Plasmodium berghei transformer-2 protein homolog beta, putative (PBANKA_1200800)

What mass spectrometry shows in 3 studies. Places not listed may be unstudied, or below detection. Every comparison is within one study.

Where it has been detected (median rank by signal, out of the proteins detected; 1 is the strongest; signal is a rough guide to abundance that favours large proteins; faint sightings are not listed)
schizonts  rank 410 of 1800 (1 study)
zygotes  rank 500 of 1200 (1 study)

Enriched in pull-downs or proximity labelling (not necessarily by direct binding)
mCherry-PP1c pull-down vs wild-type control pull-down [anti-RFP pull-downs from Plasmodium berghei ANKA schizonts]: 4x (n=5)